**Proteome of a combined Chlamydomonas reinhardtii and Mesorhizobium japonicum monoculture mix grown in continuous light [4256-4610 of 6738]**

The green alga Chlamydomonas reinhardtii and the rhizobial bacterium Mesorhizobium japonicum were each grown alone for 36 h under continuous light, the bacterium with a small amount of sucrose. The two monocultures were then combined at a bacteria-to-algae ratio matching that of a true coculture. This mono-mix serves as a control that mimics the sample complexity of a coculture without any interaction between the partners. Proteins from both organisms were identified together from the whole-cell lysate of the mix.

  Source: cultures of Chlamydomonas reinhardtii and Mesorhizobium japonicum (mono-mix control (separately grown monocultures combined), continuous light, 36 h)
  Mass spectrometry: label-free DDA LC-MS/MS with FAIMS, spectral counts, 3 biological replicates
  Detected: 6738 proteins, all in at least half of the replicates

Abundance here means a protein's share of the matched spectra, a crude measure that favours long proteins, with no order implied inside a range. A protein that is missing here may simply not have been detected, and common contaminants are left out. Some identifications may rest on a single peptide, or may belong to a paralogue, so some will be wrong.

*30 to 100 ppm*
id	protein	organism
acpXL	Acyl carrier protein AcpXL	Mesorhizobium japonicum
CHLRE_01g000600v5	NLE domain-containing protein	Chlamydomonas reinhardtii
CHLRE_01g002950v5	Uncharacterized protein	Chlamydomonas reinhardtii
CHLRE_01g006100v5	2Fe-2S ferredoxin-type domain-containing protein	Chlamydomonas reinhardtii
CHLRE_01g017450v5	DNA polymerase alpha subunit B	Chlamydomonas reinhardtii
CHLRE_01g018200v5	PHD-type domain-containing protein	Chlamydomonas reinhardtii
CHLRE_01g023750v5	Uncharacterized protein	Chlamydomonas reinhardtii
CHLRE_01g032250v5	NF-kappa-B-activating protein C-terminal domain-containing protein	Chlamydomonas reinhardtii
CHLRE_01g033400v5	Mitochondrial import inner membrane translocase subunit	Chlamydomonas reinhardtii
CHLRE_01g040400v5	Uncharacterized protein	Chlamydomonas reinhardtii
CHLRE_01g040450v5	Histidine-containing phosphotransfer protein	Chlamydomonas reinhardtii
CHLRE_01g043400v5	Uncharacterized protein	Chlamydomonas reinhardtii
CHLRE_01g044750v5	Sulfotransferase	Chlamydomonas reinhardtii
CHLRE_01g048150v5	TNase-like domain-containing protein	Chlamydomonas reinhardtii
CHLRE_01g048400v5	Cilium assembly protein DZIP1 N-terminal domain-containing protein	Chlamydomonas reinhardtii
CHLRE_01g052050v5	Ubiquinol-cytochrome c chaperone domain-containing protein	Chlamydomonas reinhardtii
CHLRE_01g053900v5	Transglutaminase-like domain-containing protein	Chlamydomonas reinhardtii
CHLRE_01g054000v5	G-patch domain-containing protein	Chlamydomonas reinhardtii
CHLRE_01g054900v5	Uncharacterized protein	Chlamydomonas reinhardtii
CHLRE_01g068377v5	CCAAT-binding factor domain-containing protein	Chlamydomonas reinhardtii
CHLRE_02g075100v5	Uncharacterized protein	Chlamydomonas reinhardtii
CHLRE_02g075350v5	non-specific serine/threonine protein kinase	Chlamydomonas reinhardtii
CHLRE_02g081400v5	Branched-chain-amino-acid aminotransferase	Chlamydomonas reinhardtii
CHLRE_02g081650v5	DUF7906 domain-containing protein	Chlamydomonas reinhardtii
CHLRE_02g083065v5	Aminopeptidase P N-terminal domain-containing protein	Chlamydomonas reinhardtii
CHLRE_02g083300v5	Uncharacterized protein	Chlamydomonas reinhardtii
CHLRE_02g086300v5	Uncharacterized protein	Chlamydomonas reinhardtii
CHLRE_02g086500v5	Uncharacterized protein	Chlamydomonas reinhardtii
CHLRE_02g086750v5	RPA43 OB domain-containing protein	Chlamydomonas reinhardtii
CHLRE_02g091550v5	Uncharacterized protein	Chlamydomonas reinhardtii
CHLRE_02g095137v5	pyruvate dehydrogenase (NADP(+))	Chlamydomonas reinhardtii
CHLRE_02g095350v5	Deoxynucleoside kinase domain-containing protein	Chlamydomonas reinhardtii
CHLRE_02g099500v5	Uncharacterized protein	Chlamydomonas reinhardtii
CHLRE_02g101050v5	Uncharacterized protein	Chlamydomonas reinhardtii
CHLRE_02g102000v5	Uncharacterized protein	Chlamydomonas reinhardtii
CHLRE_02g104850v5	Uncharacterized protein	Chlamydomonas reinhardtii
CHLRE_02g105650v5	Uncharacterized protein	Chlamydomonas reinhardtii
CHLRE_02g105950v5	Flagellar associated protein 174	Chlamydomonas reinhardtii
CHLRE_02g108900v5	EF-hand domain-containing protein	Chlamydomonas reinhardtii
CHLRE_02g109600v5	Inositol-1-monophosphatase	Chlamydomonas reinhardtii
CHLRE_02g110400v5	Uncharacterized protein	Chlamydomonas reinhardtii
CHLRE_02g110750v5	Chlorophyll a-b binding protein, chloroplastic	Chlamydomonas reinhardtii
CHLRE_02g117813v5	Protein kinase domain-containing protein	Chlamydomonas reinhardtii
CHLRE_02g145000v5	Ribosome-binding factor A	Chlamydomonas reinhardtii
CHLRE_02g146850v5	Uncharacterized protein	Chlamydomonas reinhardtii
CHLRE_03g144204v5	Glycolipid transfer protein domain-containing protein	Chlamydomonas reinhardtii
CHLRE_03g144867v5	CTLH domain-containing protein	Chlamydomonas reinhardtii
CHLRE_03g144907v5	Myb-like domain-containing protein	Chlamydomonas reinhardtii
CHLRE_03g145207v5	Uncharacterized protein	Chlamydomonas reinhardtii
CHLRE_03g146467v5	Trafficking protein particle complex subunit	Chlamydomonas reinhardtii
CHLRE_03g150700v5	MYND-type domain-containing protein	Chlamydomonas reinhardtii
CHLRE_03g151500v5	D-serine dehydratase-like domain-containing protein	Chlamydomonas reinhardtii
CHLRE_03g154150v5	Uncharacterized protein	Chlamydomonas reinhardtii
CHLRE_03g159650v5	Elongation factor Tu, chloroplastic	Chlamydomonas reinhardtii
CHLRE_03g160100v5	Serine aminopeptidase S33 domain-containing protein	Chlamydomonas reinhardtii
CHLRE_03g163050v5	Uncharacterized protein	Chlamydomonas reinhardtii
CHLRE_03g165750v5	DNA-directed RNA polymerase subunit	Chlamydomonas reinhardtii
CHLRE_03g167150v5	Flavin-containing monooxygenase	Chlamydomonas reinhardtii
CHLRE_03g167450v5	Fe2OG dioxygenase domain-containing protein	Chlamydomonas reinhardtii
CHLRE_03g170450v5	CR019 protein	Chlamydomonas reinhardtii
CHLRE_03g171550v5	CR042 protein	Chlamydomonas reinhardtii
CHLRE_03g172600v5	RING-type domain-containing protein	Chlamydomonas reinhardtii
CHLRE_03g173400v5	GB1/RHD3-type G domain-containing protein	Chlamydomonas reinhardtii
CHLRE_03g176050v5	Uncharacterized protein	Chlamydomonas reinhardtii
CHLRE_03g176700v5	Small ribosomal subunit protein mS29	Chlamydomonas reinhardtii
CHLRE_03g178050v5	Uncharacterized protein	Chlamydomonas reinhardtii
CHLRE_03g180151v5	Uncharacterized protein	Chlamydomonas reinhardtii
CHLRE_03g180350v5	Cyclin-dependent kinases regulatory subunit	Chlamydomonas reinhardtii
CHLRE_03g181000v5	Sulfotransferase	Chlamydomonas reinhardtii
CHLRE_03g186450v5	SET domain-containing protein	Chlamydomonas reinhardtii
CHLRE_03g191950v5	RimM N-terminal domain-containing protein	Chlamydomonas reinhardtii
CHLRE_03g193050v5	Uncharacterized protein	Chlamydomonas reinhardtii
CHLRE_03g193100v5	Uncharacterized protein	Chlamydomonas reinhardtii
CHLRE_03g196400v5	Enhancer of polycomb-like protein	Chlamydomonas reinhardtii
CHLRE_03g196550v5	ABM domain-containing protein	Chlamydomonas reinhardtii
CHLRE_03g197400v5	Uncharacterized protein	Chlamydomonas reinhardtii
CHLRE_03g199311v5	Protein VACUOLELESS1	Chlamydomonas reinhardtii
CHLRE_03g201300v5	DOMON domain-containing protein	Chlamydomonas reinhardtii
CHLRE_03g201327v5	NADP-dependent oxidoreductase domain-containing protein	Chlamydomonas reinhardtii
CHLRE_03g202561v5	PFU domain-containing protein	Chlamydomonas reinhardtii
CHLRE_03g204300v5	Protein kinase domain-containing protein	Chlamydomonas reinhardtii
CHLRE_03g207000v5	Uncharacterized protein	Chlamydomonas reinhardtii
CHLRE_03g208050v5	3-hydroxyacyl-[acyl-carrier-protein] dehydratase	Chlamydomonas reinhardtii
CHLRE_04g211850v5	Uncharacterized protein	Chlamydomonas reinhardtii
CHLRE_04g217910v5	Uncharacterized protein	Chlamydomonas reinhardtii
CHLRE_04g217922v5	RING-type E3 ubiquitin transferase	Chlamydomonas reinhardtii
CHLRE_04g218700v5	Translation initiation factor IF-1, chloroplastic	Chlamydomonas reinhardtii
CHLRE_04g223000v5	RAVE complex protein Rav1 C-terminal domain-containing protein	Chlamydomonas reinhardtii
CHLRE_04g225600v5	Uncharacterized protein	Chlamydomonas reinhardtii
CHLRE_04g231418v5	Protein kinase domain-containing protein	Chlamydomonas reinhardtii
CHLRE_04g231516v5	BTB domain-containing protein	Chlamydomonas reinhardtii
CHLRE_04g233302v5	ATP-grasp domain-containing protein	Chlamydomonas reinhardtii
CHLRE_05g231000v5	Uncharacterized protein	Chlamydomonas reinhardtii
CHLRE_05g232550v5	Phosphoglycerate mutase	Chlamydomonas reinhardtii
CHLRE_05g233300v5	diphthine methyl ester synthase	Chlamydomonas reinhardtii
CHLRE_05g234200v5	R3H domain-containing protein	Chlamydomonas reinhardtii
CHLRE_05g241000v5	DUF2322 family protein	Chlamydomonas reinhardtii
CHLRE_06g256300v5	Protein phosphatase	Chlamydomonas reinhardtii
CHLRE_06g258300v5	Glycosyltransferase family 92 protein	Chlamydomonas reinhardtii
CHLRE_06g260400v5	Uncharacterized protein	Chlamydomonas reinhardtii
CHLRE_06g268700v5	Uncharacterized protein	Chlamydomonas reinhardtii
CHLRE_06g269350v5	GCF C-terminal domain-containing protein	Chlamydomonas reinhardtii
CHLRE_06g270700v5	PWWP domain-containing protein	Chlamydomonas reinhardtii
CHLRE_06g274550v5	Protein kinase domain-containing protein	Chlamydomonas reinhardtii
CHLRE_06g278147v5	Uncharacterized protein	Chlamydomonas reinhardtii
CHLRE_06g278168v5	Fe/B12 periplasmic-binding domain-containing protein	Chlamydomonas reinhardtii
CHLRE_06g278175v5	Uncharacterized protein	Chlamydomonas reinhardtii
CHLRE_06g278188v5	NADH dehydrogenase [ubiquinone] 1 beta subcomplex subunit 7	Chlamydomonas reinhardtii
CHLRE_06g278259v5	FIST C-domain domain-containing protein	Chlamydomonas reinhardtii
CHLRE_06g279700v5	G8 domain-containing protein	Chlamydomonas reinhardtii
CHLRE_06g281250v5	Amine oxidase domain-containing protein	Chlamydomonas reinhardtii
CHLRE_06g288650v5	Fatty acid desaturase domain-containing protein	Chlamydomonas reinhardtii
CHLRE_06g291050v5	Uncharacterized protein	Chlamydomonas reinhardtii
CHLRE_06g293750v5	C3H1-type domain-containing protein	Chlamydomonas reinhardtii
CHLRE_06g300800v5	Uncharacterized protein	Chlamydomonas reinhardtii
CHLRE_06g308100v5	Uncharacterized protein	Chlamydomonas reinhardtii
CHLRE_07g312900v5	HECT-type E3 ubiquitin transferase	Chlamydomonas reinhardtii
CHLRE_07g314351v5	protein-tyrosine-phosphatase	Chlamydomonas reinhardtii
CHLRE_07g315050v5	folate gamma-glutamyl hydrolase	Chlamydomonas reinhardtii
CHLRE_07g315350v5	Rab-GAP TBC domain-containing protein	Chlamydomonas reinhardtii
CHLRE_07g315750v5	Ketoreductase domain-containing protein	Chlamydomonas reinhardtii
CHLRE_07g318000v5	NECAP PHear domain-containing protein	Chlamydomonas reinhardtii
CHLRE_07g318702v5	DDB1- and CUL4-associated factor 13	Chlamydomonas reinhardtii
CHLRE_07g321200v5	SET domain-containing protein	Chlamydomonas reinhardtii
CHLRE_07g321300v5	YdbS-like PH domain-containing protein	Chlamydomonas reinhardtii
CHLRE_07g321350v5	PhoD-like phosphatase metallophosphatase domain-containing protein	Chlamydomonas reinhardtii
CHLRE_07g321850v5	Activator of Hsp90 ATPase AHSA1-like N-terminal domain-containing protein	Chlamydomonas reinhardtii
CHLRE_07g337200v5	Uncharacterized protein	Chlamydomonas reinhardtii
CHLRE_07g339600v5	LysM domain-containing protein	Chlamydomonas reinhardtii
CHLRE_07g340450v5	Fibrocystin-L	Chlamydomonas reinhardtii
CHLRE_07g341100v5	Uncharacterized protein	Chlamydomonas reinhardtii
CHLRE_07g352300v5	tRNA/rRNA methyltransferase SpoU type domain-containing protein	Chlamydomonas reinhardtii
CHLRE_07g355400v5	Protein kinase domain-containing protein	Chlamydomonas reinhardtii
CHLRE_08g370401v5	Cyclin N-terminal domain-containing protein	Chlamydomonas reinhardtii
CHLRE_08g381516v5	Uncharacterized protein	Chlamydomonas reinhardtii
CHLRE_08g383702v5	UBC core domain-containing protein	Chlamydomonas reinhardtii
CHLRE_09g386250v5	Methyltransferase domain-containing protein	Chlamydomonas reinhardtii
CHLRE_09g392282v5	Uncharacterized protein	Chlamydomonas reinhardtii
CHLRE_09g393551v5	WW domain-containing protein	Chlamydomonas reinhardtii
CHLRE_09g394139v5	Uncharacterized protein	Chlamydomonas reinhardtii
CHLRE_09g394251v5	Sperm-associated antigen 6	Chlamydomonas reinhardtii
CHLRE_09g394700v5	SAP domain-containing protein	Chlamydomonas reinhardtii
CHLRE_09g395436v5	RRM domain-containing protein	Chlamydomonas reinhardtii
CHLRE_09g395621v5	Uncharacterized protein	Chlamydomonas reinhardtii
CHLRE_09g398200v5	DUF4110 domain-containing protein	Chlamydomonas reinhardtii
CHLRE_09g399073v5	SGNH hydrolase-type esterase domain-containing protein	Chlamydomonas reinhardtii
CHLRE_09g400293v5	VOC domain-containing protein	Chlamydomonas reinhardtii
CHLRE_09g401330v5	Uncharacterized protein	Chlamydomonas reinhardtii
CHLRE_09g401350v5	Plastid lipid-associated protein/fibrillin conserved domain-containing protein	Chlamydomonas reinhardtii
CHLRE_09g402100v5	Uncharacterized protein	Chlamydomonas reinhardtii
CHLRE_09g403219v5	DNA-directed RNA polymerases I, II, and III subunit RPABC1	Chlamydomonas reinhardtii
CHLRE_09g404100v5	Chloride channel protein	Chlamydomonas reinhardtii
CHLRE_09g409050v5	Ubiquitin thioesterase OTU	Chlamydomonas reinhardtii
CHLRE_09g409850v5	Uncharacterized protein	Chlamydomonas reinhardtii
CHLRE_09g411250v5	Flagellar associated protein	Chlamydomonas reinhardtii
CHLRE_10g424900v5	Fe2OG dioxygenase domain-containing protein	Chlamydomonas reinhardtii
CHLRE_10g425501v5	Transcription initiation factor TFIID subunit 1	Chlamydomonas reinhardtii
CHLRE_10g431550v5	Enoyl reductase (ER) domain-containing protein	Chlamydomonas reinhardtii
CHLRE_10g432400v5	Uncharacterized protein	Chlamydomonas reinhardtii
CHLRE_10g433900v5	HECT-type E3 ubiquitin transferase	Chlamydomonas reinhardtii
CHLRE_10g436100v5	Protein kinase domain-containing protein	Chlamydomonas reinhardtii
CHLRE_10g438100v5	Phosphoglycolate phosphatase	Chlamydomonas reinhardtii
CHLRE_10g442200v5	Ketoreductase domain-containing protein	Chlamydomonas reinhardtii
CHLRE_10g452100v5	Uncharacterized protein	Chlamydomonas reinhardtii
CHLRE_10g452200v5	Virilizer N-terminal domain-containing protein	Chlamydomonas reinhardtii
CHLRE_10g452600v5	rRNA-processing protein EFG1	Chlamydomonas reinhardtii
CHLRE_10g453450v5	Small nuclear ribonucleoprotein Sm D2	Chlamydomonas reinhardtii
CHLRE_10g455190v5	Rhamnosyl O-methyltransferase	Chlamydomonas reinhardtii
CHLRE_10g456700v5	Btz domain-containing protein	Chlamydomonas reinhardtii
CHLRE_10g462150v5	Uncharacterized protein	Chlamydomonas reinhardtii
CHLRE_10g462700v5	Pre-mRNA cleavage factor Im 25 kDa subunit	Chlamydomonas reinhardtii
CHLRE_10g466500v5	Uncharacterized protein	Chlamydomonas reinhardtii
CHLRE_10g466650v5	EF-hand domain-containing protein	Chlamydomonas reinhardtii
CHLRE_11g467577v5	MADS-box domain-containing protein	Chlamydomonas reinhardtii
CHLRE_11g468400v5	Uncharacterized protein	Chlamydomonas reinhardtii
CHLRE_11g469800v5	Uncharacterized protein	Chlamydomonas reinhardtii
CHLRE_11g478300v5	S-adenosyl-L-methionine-dependent methyltransferase	Chlamydomonas reinhardtii
CHLRE_11g479850v5	Peptidyl-prolyl cis-trans isomerase	Chlamydomonas reinhardtii
CHLRE_11g480650v5	Uncharacterized protein	Chlamydomonas reinhardtii
CHLRE_11g481250v5	AB hydrolase-1 domain-containing protein	Chlamydomonas reinhardtii
CHLRE_11g482001v5	Uncharacterized protein	Chlamydomonas reinhardtii
CHLRE_12g483850v5	Uncharacterized protein	Chlamydomonas reinhardtii
CHLRE_12g487200v5	Angio-associated migratory cell protein	Chlamydomonas reinhardtii
CHLRE_12g487400v5	Defective in cullin neddylation protein	Chlamydomonas reinhardtii
CHLRE_12g487450v5	C2 Aida-type domain-containing protein	Chlamydomonas reinhardtii
CHLRE_12g496950v5	Glutamine amidotransferase type-2 domain-containing protein	Chlamydomonas reinhardtii
CHLRE_12g498850v5	cathepsin X	Chlamydomonas reinhardtii
CHLRE_12g501550v5	Uncharacterized protein	Chlamydomonas reinhardtii
CHLRE_12g508200v5	KRR-R motif-containing protein 1	Chlamydomonas reinhardtii
CHLRE_12g508550v5	3-methyl-2-oxobutanoate hydroxymethyltransferase	Chlamydomonas reinhardtii
CHLRE_12g509250v5	Thioredoxin domain-containing protein	Chlamydomonas reinhardtii
CHLRE_12g519450v5	Glycolipid transfer protein domain-containing protein	Chlamydomonas reinhardtii
CHLRE_12g523500v5	Derlin	Chlamydomonas reinhardtii
CHLRE_12g525650v5	cysteine desulfurase	Chlamydomonas reinhardtii
CHLRE_12g533750v5	HECT-type E3 ubiquitin transferase	Chlamydomonas reinhardtii
CHLRE_12g535550v5	Serine aminopeptidase S33 domain-containing protein	Chlamydomonas reinhardtii
CHLRE_12g540500v5	Peroxisomal biogenesis factor 11	Chlamydomonas reinhardtii
CHLRE_12g541750v5	Amine oxidase domain-containing protein	Chlamydomonas reinhardtii
CHLRE_12g541777v5	SET domain-containing protein	Chlamydomonas reinhardtii
CHLRE_12g542350v5	UspA domain-containing protein	Chlamydomonas reinhardtii
CHLRE_12g543303v5	CCHC-type domain-containing protein	Chlamydomonas reinhardtii
CHLRE_12g546650v5	E2 ubiquitin-conjugating enzyme	Chlamydomonas reinhardtii
CHLRE_12g548350v5	Uncharacterized protein	Chlamydomonas reinhardtii
CHLRE_12g549800v5	non-specific serine/threonine protein kinase	Chlamydomonas reinhardtii
CHLRE_12g550702v5	Cyanobacterial aminoacyl-tRNA synthetase CAAD domain-containing protein	Chlamydomonas reinhardtii
CHLRE_12g553750v5	RRM domain-containing protein	Chlamydomonas reinhardtii
CHLRE_12g555200v5	Transmembrane protein	Chlamydomonas reinhardtii
CHLRE_12g555850v5	Uncharacterized protein	Chlamydomonas reinhardtii
CHLRE_12g555951v5	CMP/dCMP-type deaminase domain-containing protein	Chlamydomonas reinhardtii
CHLRE_12g557700v5	Metallo-beta-lactamase domain-containing protein	Chlamydomonas reinhardtii
CHLRE_12g557800v5	Programmed cell death protein 5	Chlamydomonas reinhardtii
CHLRE_12g559300v5	Uncharacterized protein	Chlamydomonas reinhardtii
CHLRE_12g561101v5	EGF-like domain-containing protein	Chlamydomonas reinhardtii
CHLRE_12g561450v5	Uncharacterized protein	Chlamydomonas reinhardtii
CHLRE_13g564500v5	Uncharacterized protein	Chlamydomonas reinhardtii
CHLRE_13g565150v5	Uncharacterized protein	Chlamydomonas reinhardtii
CHLRE_13g566200v5	C3H1-type domain-containing protein	Chlamydomonas reinhardtii
CHLRE_13g569400v5	TauD/TfdA-like domain-containing protein	Chlamydomonas reinhardtii
CHLRE_13g571950v5	Caffeoyl-CoA O-methyltransferase	Chlamydomonas reinhardtii
CHLRE_13g573450v5	Uncharacterized protein	Chlamydomonas reinhardtii
CHLRE_13g580900v5	Serine/threonine-protein kinase RIO1	Chlamydomonas reinhardtii
CHLRE_13g583250v5	Uncharacterized protein	Chlamydomonas reinhardtii
CHLRE_13g588550v5	Uncharacterized protein	Chlamydomonas reinhardtii
CHLRE_13g589050v5	RAMA domain-containing protein	Chlamydomonas reinhardtii
CHLRE_13g589300v5	Condensin complex subunit 2	Chlamydomonas reinhardtii
CHLRE_13g592000v5	Protein kinase domain-containing protein	Chlamydomonas reinhardtii
CHLRE_13g604600v5	Small acidic protein-like domain-containing protein	Chlamydomonas reinhardtii
CHLRE_14g618150v5	Uncharacterized protein	Chlamydomonas reinhardtii
CHLRE_14g619350v5	ATPase	Chlamydomonas reinhardtii
CHLRE_14g627800v5	ACB domain-containing protein	Chlamydomonas reinhardtii
CHLRE_14g630301v5	CRM domain-containing protein	Chlamydomonas reinhardtii
CHLRE_14g630550v5	PDZ domain-containing protein	Chlamydomonas reinhardtii
CHLRE_14g633100v5	Uncharacterized protein	Chlamydomonas reinhardtii
CHLRE_15g640850v5	Uncharacterized protein	Chlamydomonas reinhardtii
CHLRE_15g643750v5	Uncharacterized protein	Chlamydomonas reinhardtii
CHLRE_16g648700v5	ABC transporter domain-containing protein	Chlamydomonas reinhardtii
CHLRE_16g649650v5	UspA domain-containing protein	Chlamydomonas reinhardtii
CHLRE_16g655900v5	Uncharacterized protein	Chlamydomonas reinhardtii
CHLRE_16g656250v5	Uncharacterized protein	Chlamydomonas reinhardtii
CHLRE_16g658000v5	CobW/HypB/UreG nucleotide-binding domain-containing protein	Chlamydomonas reinhardtii
CHLRE_16g660024v5	KANL3/Tex30 alpha/beta hydrolase-like domain-containing protein	Chlamydomonas reinhardtii
CHLRE_16g662150v5	CCB1	Chlamydomonas reinhardtii
CHLRE_16g665300v5	Uncharacterized protein	Chlamydomonas reinhardtii
CHLRE_16g674050v5	Enoyl reductase (ER) domain-containing protein	Chlamydomonas reinhardtii
CHLRE_16g675188v5	Uncharacterized protein	Chlamydomonas reinhardtii
CHLRE_16g675602v5	OST3/OST6 family protein	Chlamydomonas reinhardtii
CHLRE_16g675637v5	Small ubiquitin-related modifier	Chlamydomonas reinhardtii
CHLRE_16g680150v5	Uncharacterized protein	Chlamydomonas reinhardtii
CHLRE_16g682100v5	Ketoreductase domain-containing protein	Chlamydomonas reinhardtii
CHLRE_16g682350v5	RBR-type E3 ubiquitin transferase	Chlamydomonas reinhardtii
CHLRE_16g682369v5	P-type Cu(+) transporter	Chlamydomonas reinhardtii
CHLRE_16g683300v5	Uncharacterized protein	Chlamydomonas reinhardtii
CHLRE_16g685700v5	Uncharacterized protein	Chlamydomonas reinhardtii
CHLRE_16g687450v5	RCK N-terminal domain-containing protein	Chlamydomonas reinhardtii
CHLRE_16g694202v5	MYND-type domain-containing protein	Chlamydomonas reinhardtii
CHLRE_17g696600v5	FAD-dependent oxidoreductase 2 FAD-binding domain-containing protein	Chlamydomonas reinhardtii
CHLRE_17g700100v5	L-dopachrome isomerase	Chlamydomonas reinhardtii
CHLRE_17g706850v5	Transmembrane protein 115	Chlamydomonas reinhardtii
CHLRE_17g710100v5	Ribosome biogenesis protein WDR12 homolog	Chlamydomonas reinhardtii
CHLRE_17g718050v5	Uncharacterized protein	Chlamydomonas reinhardtii
CHLRE_17g720350v5	Uncharacterized protein	Chlamydomonas reinhardtii
CHLRE_17g720750v5	Polymerase nucleotidyl transferase domain-containing protein	Chlamydomonas reinhardtii
CHLRE_17g721850v5	Alpha-type protein kinase domain-containing protein	Chlamydomonas reinhardtii
CHLRE_17g728200v5	Vps72/YL1 C-terminal domain-containing protein	Chlamydomonas reinhardtii
CHLRE_17g729200v5	Calcium uniporter protein C-terminal domain-containing protein	Chlamydomonas reinhardtii
CHLRE_17g731150v5	GOLD domain-containing protein	Chlamydomonas reinhardtii
CHLRE_17g731700v5	Flavin-containing monooxygenase	Chlamydomonas reinhardtii
CHLRE_17g735800v5	Uncharacterized protein	Chlamydomonas reinhardtii
CHLRE_17g741550v5	Cwf19-like C-terminal domain-containing protein	Chlamydomonas reinhardtii
CHLRE_17g741950v5	Uncharacterized protein	Chlamydomonas reinhardtii
CHLRE_17g744797v5	Uncharacterized protein	Chlamydomonas reinhardtii
CHLRE_19g751247v5	ADP-ribosylation factor-like protein 2-binding protein	Chlamydomonas reinhardtii
cobQ	Cobyric acid synthase	Mesorhizobium japonicum
ddlA	D-alanine--D-alanine ligase A	Mesorhizobium japonicum
hisB	Imidazoleglycerol-phosphate dehydratase	Mesorhizobium japonicum
kup1	Probable potassium transport system protein Kup 1	Mesorhizobium japonicum
mll1393	Uncharacterized isomerase mll1393	Mesorhizobium japonicum
mlr6575	Probable phosphoketolase	Mesorhizobium japonicum
nrdR	Transcriptional repressor NrdR	Mesorhizobium japonicum
P29763	Large ribosomal subunit protein P1	Chlamydomonas reinhardtii
panC	Pantothenate synthetase	Mesorhizobium japonicum
plsX	Phosphate acyltransferase	Mesorhizobium japonicum
pncB	Nicotinate phosphoribosyltransferase	Mesorhizobium japonicum
purM	Phosphoribosylformylglycinamidine cyclo-ligase	Mesorhizobium japonicum
Q39584	Dynein 18 kDa light chain, flagellar outer arm	Chlamydomonas reinhardtii
rpmG	Large ribosomal subunit protein bL33	Mesorhizobium japonicum
rpmI	Large ribosomal subunit protein bL35	Mesorhizobium japonicum
tdk	Thymidine kinase	Mesorhizobium japonicum
trmFO	Methylenetetrahydrofolate--tRNA-(uracil-5-)-methyltransferase TrmFO	Mesorhizobium japonicum
WP_010909119.1	XdhC family protein	Mesorhizobium japonicum
WP_010909411.1	trypsin-like peptidase domain-containing protein	Mesorhizobium japonicum
WP_010909497.1	glycosyltransferase family 25 protein	Mesorhizobium japonicum
WP_010909570.1	L-serine ammonia-lyase	Mesorhizobium japonicum
WP_010909659.1	dihydropteroate synthase	Mesorhizobium japonicum
WP_010909682.1	DNA-3-methyladenine glycosylase I	Mesorhizobium japonicum
WP_010909720.1	DNA polymerase III subunit alpha	Mesorhizobium japonicum
WP_010909848.1	HlyD family type I secretion periplasmic adaptor subunit	Mesorhizobium japonicum
WP_010909916.1	hypothetical protein	Mesorhizobium japonicum
WP_010910156.1	nitrile hydratase subunit alpha	Mesorhizobium japonicum
WP_010910181.1	DUF4424 domain-containing protein	Mesorhizobium japonicum
WP_010910274.1	glycoside hydrolase family 25 protein	Mesorhizobium japonicum
WP_010910308.1	ABC transporter ATP-binding protein	Mesorhizobium japonicum
WP_010910312.1	dihydropyrimidinase	Mesorhizobium japonicum
WP_010910323.1	methyltransferase domain-containing protein	Mesorhizobium japonicum
WP_010910386.1	histidine ammonia-lyase	Mesorhizobium japonicum
WP_010910500.1	sugar phosphate isomerase/epimerase	Mesorhizobium japonicum
WP_010910799.1	LLM class flavin-dependent oxidoreductase	Mesorhizobium japonicum
WP_010910818.1	alpha-D-ribose 1-methylphosphonate 5-triphosphate diphosphatase	Mesorhizobium japonicum
WP_010911136.1	CCA tRNA nucleotidyltransferase	Mesorhizobium japonicum
WP_010911157.1	Fic family protein	Mesorhizobium japonicum
WP_010911185.1	hypothetical protein	Mesorhizobium japonicum
WP_010911322.1	amidase	Mesorhizobium japonicum
WP_010911480.1	ribokinase	Mesorhizobium japonicum
WP_010911502.1	oxidoreductase	Mesorhizobium japonicum
WP_010911831.1	NAD(P)H-dependent oxidoreductase	Mesorhizobium japonicum
WP_010912047.1	sel1 repeat family protein	Mesorhizobium japonicum
WP_010912132.1	hypothetical protein	Mesorhizobium japonicum
WP_010912235.1	3-oxoadipyl-CoA thiolase	Mesorhizobium japonicum
WP_010912340.1	cell division protein ZapE	Mesorhizobium japonicum
WP_010912439.1	phage tail protein	Mesorhizobium japonicum
WP_010912517.1	murein transglycosylase A	Mesorhizobium japonicum
WP_010912532.1	NAD(P)/FAD-dependent oxidoreductase	Mesorhizobium japonicum
WP_010912543.1	haloacid dehalogenase type II	Mesorhizobium japonicum
WP_010912690.1	N-acetylglucosamine-6-phosphate deacetylase	Mesorhizobium japonicum
WP_010912700.1	ABC transporter ATP-binding protein	Mesorhizobium japonicum
WP_010912985.1	glutamine synthetase family protein	Mesorhizobium japonicum
WP_010912998.1	2-hydroxyacid dehydrogenase	Mesorhizobium japonicum
WP_010913022.1	cytochrome P450	Mesorhizobium japonicum
WP_010913147.1	oxaloacetate decarboxylase	Mesorhizobium japonicum
WP_010913221.1	acyl-CoA dehydrogenase family protein	Mesorhizobium japonicum
WP_010913271.1	ABC transporter ATP-binding protein	Mesorhizobium japonicum
WP_010913934.1	M81 family metallopeptidase	Mesorhizobium japonicum
WP_010914630.1	acetolactate synthase large subunit	Mesorhizobium japonicum
WP_010914738.1	acyl-CoA synthetase	Mesorhizobium japonicum
WP_010914785.1	mandelate racemase/muconate lactonizing enzyme family protein	Mesorhizobium japonicum
WP_010914801.1	sugar ABC transporter substrate-binding protein	Mesorhizobium japonicum
WP_010915080.1	isovaleryl-CoA dehydrogenase	Mesorhizobium japonicum
WP_010915453.1	ABC transporter ATP-binding protein	Mesorhizobium japonicum
WP_010915643.1	CoA-binding protein	Mesorhizobium japonicum
WP_010915655.1	SIS domain-containing protein	Mesorhizobium japonicum
WP_010915842.1	TrbC/VirB2 family protein	Mesorhizobium japonicum
WP_010915847.1	hypothetical protein	Mesorhizobium japonicum
WP_010915986.1	LLM class flavin-dependent oxidoreductase	Mesorhizobium japonicum
WP_044547894.1	von Willebrand factor type A domain-containing protein	Mesorhizobium japonicum
WP_044548000.1	FAD-binding protein	Mesorhizobium japonicum
WP_044548081.1	translocation/assembly module TamB domain-containing protein	Mesorhizobium japonicum
WP_044548193.1	universal stress protein	Mesorhizobium japonicum
WP_044548273.1	hypothetical protein	Mesorhizobium japonicum
WP_044548349.1	TlpA family protein disulfide reductase	Mesorhizobium japonicum
WP_044548351.1	DUF2125 domain-containing protein	Mesorhizobium japonicum
WP_044550915.1	YcnI family protein	Mesorhizobium japonicum
WP_157866001.1	DUF3857 domain-containing transglutaminase family protein	Mesorhizobium japonicum
WP_244420645.1	glycosyltransferase family 2 protein	Mesorhizobium japonicum
WP_244420738.1	hypothetical protein	Mesorhizobium japonicum
WP_244420804.1	SagB/ThcOx family dehydrogenase	Mesorhizobium japonicum